# emsy (BRCA2-interacting transcriptional repressor EMSY), Danio rerio

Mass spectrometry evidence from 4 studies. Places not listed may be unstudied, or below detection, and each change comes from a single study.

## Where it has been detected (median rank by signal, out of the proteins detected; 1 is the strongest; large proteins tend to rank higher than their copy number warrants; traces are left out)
- larval trunk [rank 3200 of 5700 (1 study)]
- atrium [rank 3700 of 5300 (1 study)]
- embryo [rank 4500 of 7700 (1 study)]
- larva [rank 4200 of 6000 (1 study)]